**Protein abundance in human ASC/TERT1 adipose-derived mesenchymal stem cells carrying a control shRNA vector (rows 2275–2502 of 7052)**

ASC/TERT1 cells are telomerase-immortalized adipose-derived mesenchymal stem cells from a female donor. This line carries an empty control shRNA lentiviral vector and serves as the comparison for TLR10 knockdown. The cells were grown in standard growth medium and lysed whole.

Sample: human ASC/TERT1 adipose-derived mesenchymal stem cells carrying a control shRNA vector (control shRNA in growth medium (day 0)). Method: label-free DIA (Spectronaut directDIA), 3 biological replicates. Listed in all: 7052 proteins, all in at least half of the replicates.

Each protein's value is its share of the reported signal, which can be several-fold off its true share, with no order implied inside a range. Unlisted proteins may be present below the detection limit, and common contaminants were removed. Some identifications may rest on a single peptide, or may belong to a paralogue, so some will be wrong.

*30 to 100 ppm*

| gene name | protein name |
| --- | --- |
| AAGAB | Alpha- and gamma-adaptin-binding protein p34 |
| AARS2 | Alanine--tRNA ligase, mitochondrial |
| ABRAXAS2 | BRISC complex subunit Abraxas 2 |
| ACACA | Acetyl-CoA carboxylase 1 |
| ACOX1 | Peroxisomal acyl-coenzyme A oxidase 1 |
| ACTR10 | Actin-related protein 10 |
| ACYP1 | Acylphosphatase-1 |
| ALG5 | Dolichyl-phosphate beta-glucosyltransferase |
| AP2S1 | AP-2 complex subunit sigma |
| APOL2 | Apolipoprotein L2 |
| ARAP1 | Arf-GAP with Rho-GAP domain, ANK repeat and PH domain-containing protein 1 |
| ARHGAP22 | Rho GTPase-activating protein 22 |
| ARHGEF7 | Rho guanine nucleotide exchange factor 7 |
| ARMC1 | Armadillo repeat-containing protein 1 |
| ASCC3 | Activating signal cointegrator 1 complex subunit 3 |
| ATAD1 | Outer mitochondrial transmembrane helix translocase |
| ATP1B3 | Sodium/potassium-transporting ATPase subunit beta-3 |
| ATP2C1 | Calcium-transporting ATPase type 2C member 1 |
| ATP5PO | ATP synthase peripheral stalk subunit OSCP, mitochondrial |
| ATP6V0A1 | V-type proton ATPase 116 kDa subunit a 1 |
| ATXN3 | Ataxin-3 |
| BAD | Bcl2-associated agonist of cell death |
| BCS1L | Mitochondrial chaperone BCS1 |
| BICRA | BRD4-interacting chromatin-remodeling complex-associated protein |
| BLOC1S1 | Biogenesis of lysosome-related organelles complex 1 subunit 1 |
| BMS1 | Ribosome biogenesis protein BMS1 homolog |
| BPNT1 | 3'(2'),5'-bisphosphate nucleotidase 1 |
| BROX | BRO1 domain-containing protein BROX |
| CBLL1 | E3 ubiquitin-protein ligase Hakai |
| CC2D2B | Protein CC2D2B |
| CCDC22 | Coiled-coil domain-containing protein 22 |
| CCDC25 | Coiled-coil domain-containing protein 25 |
| CD46 | Membrane cofactor protein |
| CDC34 | Ubiquitin-conjugating enzyme E2 R1 |
| CDK11A | Cyclin-dependent kinase 11A |
| CEBPZ | CCAAT/enhancer-binding protein zeta |
| CHCHD1 | Small ribosomal subunit protein mS37 |
| CHMP1B | Charged multivesicular body protein 1b |
| CHMP2B | Charged multivesicular body protein 2b |
| CIAO1 | Probable cytosolic iron-sulfur protein assembly protein CIAO1 |
| CLASP1 | CLIP-associating protein 1 |
| CLIP1 | CAP-Gly domain-containing linker protein 1 |
| CLNS1A | Methylosome subunit pICln |
| CNOT7 | CCR4-NOT transcription complex subunit 7 |
| CNTNAP1 | Contactin-associated protein 1 |
| COPG2 | Coatomer subunit gamma-2 |
| CPT1A | Carnitine O-palmitoyltransferase 1, liver isoform |
| CPT2 | Carnitine O-palmitoyltransferase 2, mitochondrial |
| CRYL1 | Lambda-crystallin homolog |
| CRYZL1 | Quinone oxidoreductase-like protein 1 |
| CSTF3 | Cleavage stimulation factor subunit 3 |
| DAD1 | Dolichyl-diphosphooligosaccharide--protein glycosyltransferase subunit DAD1 |
| DCPS | m7GpppX diphosphatase |
| DERL1 | Derlin-1 |
| DNAJC7 | DnaJ homolog subfamily C member 7 |
| DVL2 | Segment polarity protein dishevelled homolog DVL-2 |
| ECE1 | Endothelin-converting enzyme 1 |
| EIF1 | Eukaryotic translation initiation factor 1 |
| EIF1B | Eukaryotic translation initiation factor 1b |
| EIF2B4 | Translation initiation factor eIF2B subunit delta |
| ELOB | Elongin-B |
| EMC8 | ER membrane protein complex subunit 8 |
| EML2 | Echinoderm microtubule-associated protein-like 2 |
| ENDOG | Endonuclease G, mitochondrial |
| ERLEC1 | Endoplasmic reticulum lectin 1 |
| ESYT2 | Extended synaptotagmin-2 |
| EXOC8 | Exocyst complex component 8 |
| EXOSC2 | Exosome complex component RRP4 |
| EXOSC8 | Exosome complex component RRP43 |
| EXOSC9 | Exosome complex component RRP45 |
| FAM50A | Protein FAM50A |
| FBN1 | Fibrillin-1 |
| FLYWCH2 | FLYWCH family member 2 |
| GAR1 | H/ACA ribonucleoprotein complex subunit 1 |
| GATD3 | Glutamine amidotransferase-like class 1 domain-containing protein 3, mitochondrial |
| GBP2 | Guanylate-binding protein 2 |
| GLUL | Glutamine synthetase |
| GNE | Bifunctional UDP-N-acetylglucosamine 2-epimerase/N-acetylmannosamine kinase |
| GPR107 | Protein GPR107 |
| GRIPAP1 | GRIP1-associated protein 1 |
| GRSF1 | G-rich sequence factor 1 |
| GTF2F1 | General transcription factor IIF subunit 1 |
| GUSB | Beta-glucuronidase |
| H1-1 | Histone H1.1 |
| H1-10 | Histone H1.10 |
| HAUS6 | HAUS augmin-like complex subunit 6 |
| HERC4 | Probable E3 ubiquitin-protein ligase HERC4 |
| HINT2 | Adenosine 5'-monophosphoramidase HINT2 |
| HLA-E | HLA class I histocompatibility antigen, alpha chain E |
| HNRNPH2 | Heterogeneous nuclear ribonucleoprotein H2 |
| HSDL2 | Hydroxysteroid dehydrogenase-like protein 2 |
| IFITM3 | Interferon-induced transmembrane protein 3 |
| INF2 | Inverted formin-2 |
| IPO8 | Importin-8 |
| ITGA4 | Integrin alpha-4 |
| IWS1 | Protein IWS1 homolog |
| JAM3 | Junctional adhesion molecule C |
| KCMF1 | E3 ubiquitin-protein ligase KCMF1 |
| KIAA2013 | Uncharacterized protein KIAA2013 |
| KIFBP | KIF-binding protein |
| KMT2B | Histone-lysine N-methyltransferase 2B |
| LACTB2 | Endoribonuclease LACTB2 |
| LSM12 | Protein LSM12 |
| LUC7L | Putative RNA-binding protein Luc7-like 1 |
| LXN | Latexin |
| MAB21L2 | Protein mab-21-like 2 |
| MAN2A1 | Alpha-mannosidase 2 |
| MAP2K2 | Dual specificity mitogen-activated protein kinase kinase 2 |
| MARCHF9 | E3 ubiquitin-protein ligase MARCHF9 |
| MARCKSL1 | MARCKS-related protein |
| MB21D2 | Nucleotidyltransferase MB21D2 |
| MEGF9 | Multiple epidermal growth factor-like domains protein 9 |
| MEMO1 | Protein MEMO1 |
| MFF | Mitochondrial fission factor |
| MGAT2 | Alpha-1,6-mannosyl-glycoprotein 2-beta-N-acetylglucosaminyltransferase |
| MIA3 | Transport and Golgi organization protein 1 homolog |
| MINPP1 | Multiple inositol polyphosphate phosphatase 1 |
| MOB4 | MOB-like protein phocein |
| MRE11 | Double-strand break repair protein MRE11 |
| MRPL22 | Large ribosomal subunit protein uL22m |
| MRPL3 | Large ribosomal subunit protein uL3m |
| MRPL35 | Large ribosomal subunit protein bL35m |
| MRPL38 | Large ribosomal subunit protein mL38 |
| MRPL41 | Large ribosomal subunit protein mL41 |
| MRPL43 | Large ribosomal subunit protein mL43 |
| MTA2 | Metastasis-associated protein MTA2 |
| MTX2 | Metaxin-2 |
| MYO5A | Unconventional myosin-Va |
| NAT14 | Probable N-acetyltransferase 14 |
| NECTIN3 | Nectin-3 |
| NHSL1 | NHS-like protein 1 |
| NIPSNAP2 | Protein NipSnap homolog 2 |
| NIPSNAP3A | Protein NipSnap homolog 3A |
| NRBP1 | Nuclear receptor-binding protein |
| NUDCD3 | NudC domain-containing protein 3 |
| NUP107 | Nuclear pore complex protein Nup107 |
| NUP160 | Nuclear pore complex protein Nup160 |
| PBXIP1 | Pre-B-cell leukemia transcription factor-interacting protein 1 |
| PDCD11 | Protein RRP5 homolog |
| PIGT | GPI-anchor transamidase component PIGT |
| PIP4P2 | Type 2 phosphatidylinositol 4,5-bisphosphate 4-phosphatase |
| PIR | Pirin |
| PKN2 | Serine/threonine-protein kinase N2 |
| POLR1D | DNA-directed RNA polymerases I and III subunit RPAC2 |
| PPCS | Phosphopantothenate--cysteine ligase |
| PPIP5K2 | Inositol hexakisphosphate and diphosphoinositol-pentakisphosphate kinase 2 |
| PPP1CB | Serine/threonine-protein phosphatase PP1-beta catalytic subunit |
| PPP4R1 | Serine/threonine-protein phosphatase 4 regulatory subunit 1 |
| PPP6R3 | Serine/threonine-protein phosphatase 6 regulatory subunit 3 |
| PRPS1 | Ribose-phosphate pyrophosphokinase 1 |
| PSME3 | Proteasome activator complex subunit 3 |
| PTGR2 | Prostaglandin reductase 2 |
| PYCARD | Apoptosis-associated speck-like protein containing a CARD |
| PYCR2 | Pyrroline-5-carboxylate reductase 2 |
| RAB23 | Ras-related protein Rab-23 |
| RALA | Ras-related protein Ral-A |
| RBM12B | RNA-binding protein 12B |
| RFC2 | Replication factor C subunit 2 |
| RPF2 | Ribosome production factor 2 homolog |
| RPS6KC1 | Ribosomal protein S6 kinase delta-1 |
| RRP9 | U3 small nucleolar RNA-interacting protein 2 |
| RRS1 | Ribosome biogenesis regulatory protein homolog |
| RTCA | RNA 3'-terminal phosphate cyclase |
| SCARB1 | Scavenger receptor class B member 1 |
| SEC23B | Protein transport protein Sec23B |
| SEC61A1 | Protein transport protein Sec61 subunit alpha isoform 1 |
| SELENOH | Selenoprotein H |
| SEMA4C | Semaphorin-4C |
| SLC11A2 | Natural resistance-associated macrophage protein 2 |
| SLC25A22 | Mitochondrial glutamate carrier 1 |
| SLC2A1 | Solute carrier family 2, facilitated glucose transporter member 1 |
| SLC43A3 | Equilibrative nucleobase transporter 1 |
| SMC4 | Structural maintenance of chromosomes protein 4 |
| SMPD1 | Sphingomyelin phosphodiesterase |
| SPART | Spartin |
| SREK1 | Splicing regulatory glutamine/lysine-rich protein 1 |
| STAM2 | Signal transducing adapter molecule 2 |
| STAT5A | Signal transducer and activator of transcription 5A |
| STAT6 | Signal transducer and activator of transcription 6 |
| STBD1 | Starch-binding domain-containing protein 1 |
| STEAP3 | Metalloreductase STEAP3 |
| STK10 | Serine/threonine-protein kinase 10 |
| STK3 | Serine/threonine-protein kinase 3 |
| STOM | Stomatin |
| STRN3 | Striatin-3 |
| STX6 | Syntaxin-6 |
| SUN2 | SUN domain-containing protein 2 |
| TAB1 | TGF-beta-activated kinase 1 and MAP3K7-binding protein 1 |
| TATDN1 | Deoxyribonuclease TATDN1 |
| TAX1BP3 | Tax1-binding protein 3 |
| TBC1D2B | TBC1 domain family member 2B |
| TBCC | Tubulin-specific chaperone C |
| TBL1XR1 | F-box-like/WD repeat-containing protein TBL1XR1 |
| TGFBR2 | TGF-beta receptor type-2 |
| THTPA | Thiamine-triphosphatase |
| TIMM50 | Mitochondrial import inner membrane translocase subunit TIM50 |
| TIMP2 | Metalloproteinase inhibitor 2 |
| TLN2 | Talin-2 |
| TMEM165 | Putative divalent cation/proton antiporter TMEM165 |
| TMEM205 | Transmembrane protein 205 |
| TMT1A | Thiol S-methyltransferase TMT1A |
| TOM1 | Target of Myb1 membrane trafficking protein |
| TOR1A | Torsin-1A |
| TRAPPC3 | Trafficking protein particle complex subunit 3 |
| TRAPPC4 | Trafficking protein particle complex subunit 4 |
| TRIM22 | E3 ubiquitin-protein ligase TRIM22 |
| TRIO | Triple functional domain protein |
| TUBA4A | Tubulin alpha-4A chain |
| TWIST1/TWIST2 | Twist-related protein 1 |
| TXNDC9 | Thioredoxin domain-containing protein 9 |
| UACA | Uveal autoantigen with coiled-coil domains and ankyrin repeats |
| UBA3 | NEDD8-activating enzyme E1 catalytic subunit |
| UBA5 | Ubiquitin-like modifier-activating enzyme 5 |
| UBFD1 | Ubiquitin domain-containing protein UBFD1 |
| UBL4A | Ubiquitin-like protein 4A |
| UBXN7 | UBX domain-containing protein 7 |
| USP24 | Ubiquitin carboxyl-terminal hydrolase 24 |
| VAMP3 | Vesicle-associated membrane protein 3 |
| VAMP5 | Vesicle-associated membrane protein 5 |
| VPS35L | VPS35 endosomal protein-sorting factor-like |
| WASF2 | Actin-binding protein WASF2 |
| WDR11 | WD repeat-containing protein 11 |
| WDR44 | WD repeat-containing protein 44 |
| WNK1 | Serine/threonine-protein kinase WNK1 |
| XRCC1 | DNA repair protein XRCC1 |
| YKT6 | Synaptobrevin homolog YKT6 |
| ZDHHC20 | Palmitoyltransferase ZDHHC20 |
| ZMAT2 | Zinc finger matrin-type protein 2 |